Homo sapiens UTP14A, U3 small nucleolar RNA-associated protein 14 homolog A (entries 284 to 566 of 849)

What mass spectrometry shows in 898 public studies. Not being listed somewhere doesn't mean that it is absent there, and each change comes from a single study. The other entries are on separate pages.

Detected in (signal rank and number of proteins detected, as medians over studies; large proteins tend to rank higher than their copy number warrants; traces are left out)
• MM6 cells [#2000 of 5900 (1 study)]
• NT2-D1 cells [#1800 of 4800 (1 study)]
• THP-1 cells [#2100 of 6000 (11 studies, middle half 1800 to 2400)]
• Huh7 xenograft tumor (Homo sapiens with Mus musculus) [#1800 of 4400 (1 study)]
• head and neck squamous cell carcinoma tumor [#2500 of 9200 (1 study)]
• MDA-MB-231 cells [#1900 of 5100 (27 studies, middle half 1100 to 2500)]
• MRC-5 cells [#1800 of 4700 (2 studies, 1800 to 1900)]
• Mono-Mac-6 cells [#2100 of 6000 (1 study)]
• pericytes (Homo sapiens with Human immunodeficiency virus 1 with Severe acute respiratory syndrome coronavirus 2) [#2200 of 6500 (1 study)]
• JHOC-5 cells [#2200 of 6900 (2 studies, 1400 to 3000)]
• peripheral blood leukemia cells [#2000 of 5600 (3 studies, 1900 to 2500)]
• Mast97 cells [#2500 of 8700 (1 study)]
• MDA-MB-436 cells [#1100 of 1600 (1 study)]
• C1R cells [#1300 of 2200 (1 study)]
• VL-17A cells [#2100 of 6100 (1 study)]
• SK-HEP-1 cells [#1600 of 3600 (1 study)]
• Huh1 cells [#2100 of 5900 (2 studies, 1800 to 2400)]
• CuFi-5 cells [#1700 of 3700 (1 study)]
• DLD-1 cells [#1800 of 4200 (8 studies, middle half 1700 to 2400)]
• dermal fibroblasts [#2100 of 5900 (5 studies, 1400 to 4200)]
• CD4+CCR6+ T cells [#2000 of 5000 (1 study)]
• KM12L4a cells [#2100 of 5600 (1 study)]
• Ishikawa cells [#2000 of 5400 (2 studies, 1700 to 2400)]
• iPSC-derived neural cells [#2500 of 8300 (1 study)]
• lentoid bodies [#2600 of 8700 (1 study)]
• OMM2.5 cells [#1600 of 3400 (1 study)]
• coronary artery endothelial cells [#1800 of 3900 (2 studies, 1600 to 1900)]
• T cells [#1800 of 4000 (3 studies, 1100 to 2500)]
• PC-3 and PC-3M cells [#1400 of 2600 (1 study)]
• N/TERT keratinocytes [#1900 of 4700 (1 study)]
• EA.hy926 cells [#2500 of 7900 (2 studies, 1300 to 3700)]
• skin organoid epidermis [#2400 of 7100 (1 study)]
• tumor [#2200 of 6200 (1 study)]
• aortic smooth muscle cells [#2100 of 5300 (1 study)]
• SCaBER cells [#2100 of 5400 (1 study)]
• LM3 cells [#2100 of 5300 (1 study)]
• MAST109 cells [#2700 of 8700 (1 study)]
• H441 cells [#2500 of 7600 (3 studies, 1600 to 3500)]
• SNU-387 cells [#2300 of 6300 (2 studies, 1900 to 2600)]
• NCI-H1975 cells [#2100 of 5500 (2 studies, 1500 to 2800)]
• SK-N-BE(2)-C cells [#2000 of 4700 (1 study)]
• LP-1 cells [#2600 of 8100 (1 study)]
• prostate tumor orthograft (Homo sapiens with Mus musculus) [#1600 of 3000 (1 study)]
• SCC-25 cells [#1700 of 3300 (1 study)]
• Ewing sarcoma cells [#2500 of 7300 (1 study)]
• BE(2)-C cells [#2200 of 5400 (2 studies, 1900 to 2400)]
• BT40 cells [#2000 of 4600 (1 study)]
• NCI-H838 cells [#1600 of 3100 (1 study)]
• SK-MEL-147 cells [#2600 of 8000 (1 study)]
• iPSC-derived microglia [#2400 of 6500 (1 study)]
• germinal vesicle oocytes [#2300 of 6000 (1 study)]
• blastocyst [#2200 of 5800 (1 study)]
• endothelial cells [#2000 of 4300 (1 study)]
• 22Rv1 cells [#2100 of 5200 (7 studies, 1500 to 3400)]
• NCI-H2030 cells [#2200 of 5600 (2 studies, 1900 to 2600)]
• VCaP cells [#2400 of 6300 (2 studies, 1500 to 3200)]
• HBEC3-KT cells [#2000 of 4600 (1 study)]
• OPM-2 cells [#2700 of 8100 (1 study)]
• conventional CD4+ T cells [#1600 of 3000 (1 study)]
• colon organoids [#2600 of 7500 (1 study)]
• mobilized peripheral blood CD34+ cells [#2800 of 8300 (1 study)]
• DU145 cells [#2400 of 6200 (2 studies)]
• CD3+ T cells [#1700 of 3100 (1 study)]
• mesangial cells [#2500 of 6800 (1 study)]
• A2780 cells [#2600 of 7300 (3 studies, 1100 to 2800)]
• KM12C cells [#2500 of 6800 (1 study)]
• PNT1A cells [#2200 of 5300 (1 study)]
• BLM cells [#2700 of 7700 (1 study)]
• OVCAR-8 cells [#2400 of 6000 (1 study)]
• retinal pigment epithelium [#2600 of 7100 (1 study)]
• QBI-293 cells [#2600 of 7000 (1 study)]
• A549-ACE2 cells (Homo sapiens with Severe acute respiratory syndrome-related coronavirus) [#2300 of 5700 (1 study)]
• C3A cells [#1800 of 3400 (1 study)]
• HFFF2 cells [#2500 of 6700 (1 study)]
• ACH-3P cells [#1600 of 2600 (1 study)]
• mammary xenograft tumor (Homo sapiens with Mus musculus) [#2800 of 8100 (1 study)]
• brain endothelial cells [#2900 of 8500 (1 study)]
• HPAF-II cells [#2200 of 4900 (1 study)]
• MFM223 and MDA-MB-231 cells [#2600 of 6900 (1 study)]
• iPSC-derived cardiomyocyte differentiation culture [#2100 of 4400 (1 study)]
• HepAD38 cells [#2100 of 4400 (1 study)]
• U251 cells [#2600 of 6600 (2 studies, 2100 to 3000)]
• SQ20B cells [#1800 of 3200 (1 study)]
• breast tumor [#2200 of 4700 (2 studies, 1400 to 2900)]
• AML blasts [#2400 of 5800 (2 studies, 2200 to 2700)]
• HEL cells [#2400 of 5500 (1 study)]
• KM12SM cells [#2600 of 6700 (1 study)]
• 2102Ep cells [#1800 of 3200 (1 study)]
• H1975 cells [#1800 of 3000 (1 study)]
• 2-cell embryo [#2500 of 6100 (1 study)]
• naive T cells [#2400 of 5400 (1 study)]
• pancreatic neuroendocrine neoplasm [#2700 of 7000 (1 study)]
• CHLA-266 cells [#1700 of 2700 (1 study)]
• aortic endothelial cells [#3000 of 8600 (1 study)]
• SW48 cells [#1900 of 3400 (1 study)]
• NCI-H292 cells [#2500 of 6000 (1 study)]
• HEK293 Flp-In cells [#3000 of 8400 (1 study)]
• RPE1 cells [#2300 of 5100 (2 studies, 1700 to 3000)]
• metastatic pancreatic ductal adenocarcinoma tumor [#2800 of 7000 (1 study)]
• iPSC-derived neuronal cells [#2900 of 7600 (1 study)]
• QH cells [#2000 of 3500 (1 study)]
• leukemic stem/progenitor cells [#2900 of 7800 (1 study)]
• MCF7-TR cells [#1900 of 3100 (1 study)]
• regulatory T cells [#1800 of 3100 (1 study)]
• SK-MEL-2 cells [#2700 of 6600 (1 study)]
• epithelial cells [#1800 of 2900 (1 study)]
• HFF-1 cells [#2800 of 7200 (2 studies, 2500 to 3100)]
• hESC-derived organoids [#2800 of 7200 (1 study)]
• spleen [#1900 of 3200 (1 study)]
• iPSC-derived cardiomyocytes [#2600 of 6200 (5 studies, 1500 to 3600)]
• kidney endothelial cells [#3100 of 8500 (1 study)]
• HFF-1 cells (Homo sapiens with Human betaherpesvirus 5) [#2400 of 5100 (1 study)]
• thymus [#1900 of 3100 (1 study)]
• HK-2 cells (Homo sapiens with Severe acute respiratory syndrome coronavirus 2) [#2200 of 4300 (1 study)]
• THP-1 cells (Homo sapiens with Semliki Forest virus) [#2400 of 4900 (1 study)]
• pericytes [#2700 of 6500 (1 study)]
• iPSC-derived astrocytes (Homo sapiens with JC polyomavirus) [#3000 of 7600 (1 study)]
• iPSC-derived neurons [#3100 of 8100 (3 studies, 1600 to 5300)]
• iPSC-derived astrocytes [#2800 of 6800 (4 studies, 1700 to 4700)]
• JSQ-3 cells [#2000 of 3300 (1 study)]
• astrocytes (Homo sapiens with Human immunodeficiency virus 1 with Severe acute respiratory syndrome coronavirus 2) [#2600 of 5600 (1 study)]
• CD34+ bone marrow cells [#2200 of 4100 (1 study)]
• astrocytes (Homo sapiens with Severe acute respiratory syndrome coronavirus 2) [#2600 of 5600 (1 study)]
• T47D cells [#2600 of 5700 (4 studies, 880 to 3300)]
• SaOS-2 cells [#2600 of 5400 (2 studies, 1600 to 3500)]
• intrahepatic cholangiocarcinoma cell lines [#1800 of 2700 (1 study)]
• HSMM-C3 cells [#2200 of 4100 (1 study)]
• iPSC-derived myoblasts [#2700 of 5700 (1 study)]
• A673 cells [#2700 of 5900 (2 studies, 2600 to 2800)]
• dermal lymphatic endothelial cells [#2400 of 4600 (1 study)]
• bronchial epithelial cells [#2600 of 5500 (1 study)]
• brain microvascular endothelial cells [#2500 of 5100 (4 studies, 2400 to 3500)]
• glioblastoma cells [#3300 of 8700 (2 studies, 920 to 5700)]
• SCC61 cells [#2100 of 3300 (1 study)]
• IGROV1 cells [#2600 of 5200 (1 study)]
• astrocytes [#2700 of 5600 (1 study)]
• EGI-1 cells [#2700 of 5800 (1 study)]
• trophoblast stem cells [#2600 of 5200 (2 studies, 1700 to 3500)]
• DKFZ-BT40 cells [#2700 of 5600 (1 study)]
• AC16 cells [#2900 of 6500 (2 studies, 2400 to 3400)]
• patient-derived tumoroids [#3000 of 6600 (1 study)]
• CD8+ CAR-T cells [#2900 of 6400 (1 study)]
• lung endothelial cells [#3400 of 8500 (1 study)]
• peripheral blood leukocytes [#2400 of 4100 (1 study)]
• coronary artery smooth muscle cells [#2300 of 3800 (1 study)]
• H226 cells [#2100 of 3100 (1 study)]
• activated CD4+ T cells [#2200 of 3400 (1 study)]
• brainstem organoids [#2000 of 3000 (1 study)]
• endothelial colony forming cells [#3400 of 8300 (1 study)]
• umbilical vein endothelial cells [#2800 of 5600 (4 studies, 1900 to 3100)]
• hepatic stellate cells [#3000 of 6400 (1 study)]
• HCT-15 cells [#2900 of 5900 (2 studies, 2700 to 3100)]
• bronchial epithelial cells (Homo sapiens with Severe acute respiratory syndrome-related coronavirus) [#2800 of 5400 (1 study)]
• keratinocytes [#2400 of 4200 (4 studies, 2300 to 3000)]
• ES-2 cells [#2600 of 4800 (1 study)]
• cerebral organoids [#3000 of 6100 (4 studies, 1900 to 4000)]
• induced neurons [#3300 of 7600 (3 studies, 1200 to 4100)]
• SeAx cells [#2200 of 3500 (1 study)]
• trophectoderm stem cells [#2100 of 3000 (1 study)]
• NCI-H1650 cells [#2200 of 3300 (1 study)]
• MKL-1 cells (Homo sapiens with Merkel cell polyomavirus) [#2400 of 3900 (1 study)]
• enteroids [#3100 of 6300 (1 study)]
• peripheral blood mononuclear cells [#3000 of 6100 (4 studies, 2800 to 4100)]
• bronchial epithelial cells (Homo sapiens with Severe acute respiratory syndrome coronavirus 2) [#2800 of 5400 (1 study)]
• memory T cells [#2900 of 5500 (1 study)]
• LGG275 astrocytoma cells [#2800 of 5300 (1 study)]
• stem cell-derived islets [#2700 of 4700 (1 study)]
• ABC-1 cells [#2300 of 3300 (1 study)]
• KGN cells [#2700 of 4600 (2 studies, 2500 to 2900)]
• induced regulatory T cells [#2300 of 3500 (1 study)]
• synovial fibroblasts [#2500 of 4100 (2 studies, 1100 to 4000)]
• skin tumor [#3200 of 6500 (1 study)]
• OECM-1 cells [#3300 of 6700 (1 study)]
• pleura [#3000 of 5500 (1 study)]
• OVSAHO cells [#2900 of 5000 (1 study)]
• lung microvascular endothelial cells [#2800 of 4600 (1 study)]
• liver endothelial cells [#3800 of 8400 (1 study)]
• organotypic epidermis [#3400 of 6700 (1 study)]
• colorectal tumor [#3700 of 8000 (2 studies, 2400 to 5000)]
• colorectal adenoma [#3000 of 5200 (2 studies, 2600 to 3300)]
• cardiac endothelial cells [#3800 of 8400 (1 study)]
• glioma stem cells [#3800 of 8500 (2 studies, 3300 to 4400)]
• NIH:OVCAR-3 cells [#2900 of 4900 (1 study)]
• ovarian tumor [#3600 of 7300 (3 studies, 3200 to 6100)]
• Capan-2 cells [#2900 of 4900 (1 study)]
• LPS141 cells [#3400 of 6600 (1 study)]
• Merkel cell carcinoma xenograft tumor (Homo sapiens with Mus musculus) [#4400 of 11000 (1 study)]
• skin fibroblasts [#2900 of 4500 (5 studies, 2200 to 4000)]
• THP-1 macrophages [#3300 of 5500 (4 studies, 1300 to 3700)]
• iPSC-derived retinal pigment epithelium [#3800 of 7600 (1 study)]
• blood outgrowth endothelial cells [#4000 of 8300 (1 study)]
• SK-OV-3 cells [#3100 of 4800 (3 studies, 1300 to 3300)]
• iPSC-derived macrophages [#4300 of 9100 (1 study)]
• microglia [#3900 of 7200 (1 study)]
• dental pulp stem cells [#3000 of 4400 (1 study)]
• liver [#3600 of 6100 (3 studies, 1900 to 3600)]
• NCI-H660 cells [#4500 of 9500 (1 study)]
• prostate cancer organoids [#3900 of 7100 (1 study)]
• pancreas [#3700 of 6200 (1 study)]
• bone marrow mesenchymal stromal cells [#3600 of 5800 (1 study)]
• iPSC-derived midbrain progenitor cells [#3800 of 6700 (1 study)]
• esophagus [#3700 of 6000 (1 study)]
• neurons [#3700 of 5800 (1 study)]
• liver metastasis [#4100 of 7000 (1 study)]
• granulosa cells [#3700 of 5700 (1 study)]
• double-positive cells [#3700 of 5800 (1 study)]
• hepatocytes [#3600 of 5100 (1 study)]
• GSC456 glioblastoma stem cells [#4200 of 7000 (1 study)]
• IMR-90 cells [#4300 of 7500 (1 study)]
• kidney tubulointerstitium [#4100 of 6800 (1 study)]
• lung [#4900 of 9800 (2 studies, 3400 to 6500)]
• melanoma [#4300 of 7400 (2 studies, 4100 to 4600)]
• DKFZ-BT66 cells [#3800 of 5700 (1 study)]
• medulloblastoma tumor [#4700 of 8300 (1 study)]
• medulloblastoma [#4600 of 7700 (2 studies, 4500 to 4600)]
• jejunal enteroids [#4300 of 6700 (1 study)]
• iPSC-derived dopaminergic neurons [#5000 of 8800 (1 study)]
• choroid plexus organoids [#4400 of 6300 (1 study)]
• transplanted colon organoids [#4600 of 6700 (1 study)]
• placenta barrier model [#4700 of 7000 (1 study)]
• articular chondrocytes [#5000 of 7200 (1 study)]
• pancreatic tumor [#5400 of 8200 (2 studies, 4900 to 5900)]

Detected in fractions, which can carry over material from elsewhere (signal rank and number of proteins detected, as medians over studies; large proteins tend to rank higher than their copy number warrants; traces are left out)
• RPE1 cells, chromatin [#170 of 4600 (1 study)]
• HEK293 cells, chromatin [#170 of 4500 (1 study)]
• HCT116 cells, nucleoli [#90 of 970 (1 study)]
• fibroblasts, nucleus [#280 of 6600 (1 study)]
• fibroblasts, nucleus (Homo sapiens with Murine respirovirus) [#280 of 6600 (1 study)]
• KBM-7 cells, chromatin [#330 of 3200 (1 study)]
• HEK293 cells, Sarkosyl-soluble fraction [#340 of 3300 (1 study)]
• U2OS cells, microtubule-enriched residue [#340 of 2800 (1 study)]
• naive pluripotent stem cells, chromatin [#510 of 5600 (1 study)]
• H1299 cells, nuclear inclusions [#410 of 3300 (1 study)]
• KU812 cells, RNA-binding proteome [#330 of 1400 (1 study)]
• Huh7 cells, nucleus [#590 of 4200 (1 study)]
• HL-60 cells, nucleus [#370 of 1600 (2 studies, 200 to 550)]
• U2OS cells, chromatin [#640 of 4400 (2 studies, 350 to 920)]
• U2OS cells, nucleus [#580 of 3100 (1 study)]
• foreskin fibroblasts, nucleus [#730 of 4500 (1 study)]
• HCT116 cells, nucleus [#680 of 3700 (2 studies, 290 to 1100)]
• K562 cells, lysosomes [#740 of 3700 (1 study)]
• HEK293 cells, nucleoplasm [#730 of 3400 (1 study)]
• HEK293T cells, microsomes [#1000 of 6400 (1 study)]
• MDA-MB-231 cells, nucleus [#900 of 4600 (1 study)]
• iPSC-derived cardiac fibroblast matrix, decellularized extracellular matrix [#1100 of 5700 (1 study)]
• lung cancer cell lines, culture medium [#960 of 4100 (1 study)]
• colorectal cancer cell lines, culture medium [#980 of 4100 (1 study)]
• PC-3 cells, membranes [#1100 of 4600 (1 study)]
• SU-DHL-5 cells, chromatin [#920 of 3400 (1 study)]
• K562 cells, lysosomal insoluble fraction [#960 of 3600 (1 study)]
• pancreatic cancer cell lines, culture medium [#1000 of 4100 (1 study)]
• HEK293F cells, nucleus [#1200 of 5100 (1 study)]
• pancreatic cancer cell lines, cell surface [#1000 of 3600 (1 study)]
• cancer-associated fibroblasts, culture medium [#1200 of 4100 (1 study)]
• K562 cells, NP-40-soluble fraction [#1400 of 5400 (1 study)]
• fibroblasts, organelles [#2000 of 6700 (1 study)]

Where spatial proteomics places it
• nucleus [U2OS cells, NCI-H1568 cells, NCI-H1975 cells, NCI-H2009 cells, NCI-H727 cells, Flp-In 293 cells, SGBS preadipocytes, iNeurons, CFBE41o- cells]
• nucleolus [HEK293 cells, U2OS cells, HCT116 cells]

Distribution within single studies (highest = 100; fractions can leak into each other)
• CAL-51 cells 100, BT-20 cells 83, MDA-MB-157 cells 75, SUM149PT cells 71, down to T47D cells 57
• induced pluripotent stem cells 100, embryoid bodies 83, foreskin fibroblasts 55
• embryonic stem cells 100, embryoid bodies 64, foreskin fibroblasts 57
• SIG-M5 cells 100, PLB-985 cells 93, HEL92.1.7 cells 86, SD-1 cells 82, down to Mono-Mac-6 cells 38
• A375 cells 100, G-361 cells 77, SH-4 cells 75, RPMI-7951 cells 61, down to SK-MEL-3 cells 49
• KYSE-270 cells 100, SU.86.86 cells 48, TT cells 25, COR-L24 cells 19
• induced pluripotent stem cells 100, HUVEC 40, iPSC-derived endothelial cells 34
• HLE cells 100, HuH-6 cells 86, HLF cells 79, HepG2 cells 78, down to Huh7 cells 40
• MIA PaCa-2 cells 100, PANC-1 cells 95, HPAC cells 87, AsPC-1 cells 82, down to Panc 10.05 cells 47
• RKO cells 100, K562 cells 67, U2OS cells 60, A549 cells 52, down to Jurkat cells 16
• HLE cells 100, Huh-6 cells 86, HLF cells 79, HepG2 cells 77, down to Huh7 cells 39
• fractions of neural stem cells: nucleus 100, whole 28, cytosol 25
• MCF10A cells 100, BT-549 cells 71, MDA-MB-231 cells 33
• fractions of HEK293T cells: microsomes 100, whole 50, REEP5-positive ER membrane vesicles 45

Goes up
• human A549 cells | NS1 G184R vs NS1 G184 virus (F103/M106 background) | 1.7x (n=6)
• primary B cells isolated from human peripheral blood and cultured | EBV infection (2 days) vs uninfected | 1.9x (n=3)
• primary B cells isolated from human peripheral blood and cultured | EBV infection (4 days) vs uninfected | 1.8x (n=3)
• primary B cells isolated from human peripheral blood and cultured | EBV infection (7 days) vs uninfected | 1.4x (n=3)
• surgically resected breast tissue from patients with triple-negative breast cancer | triple-negative breast tumor vs matched adjacent non-tumor tissue | 2.4x (n=9)
• human Caco-2 cells | TNFa-mix vs untreated | 1.5x (n=6)
• human CD8+ T cells isolated from peripheral blood | anti-CD3/CD28 activation with IL-2 (24 h) vs unstimulated | 4.3x (n=3)
• primary chronic lymphocytic leukemia B cells from peripheral blood of patients, cultured ex vivo | 48 h after BCR stimulation vs before stimulation | 2x (n=6)
• primary chronic lymphocytic leukemia B cells from peripheral blood of patients, cultured ex vivo | 96 h after BCR stimulation vs before stimulation | 1.7x (n=6)
• colon tissue from colorectal cancer patients | colorectal cancer tumor vs adjacent normal tissue | 2.8x (n=45)
• laser-microdissected epithelial cells from human fallopian tube lesions and high-grade serous carcinoma | STIL vs FOXJ1-negative epithelium | 1.5x (n=8)
• laser-microdissected epithelial cells from human fallopian tube lesions and high-grade serous carcinoma | invasive carcinoma vs FOXJ1-negative epithelium | 1.6x (n=6)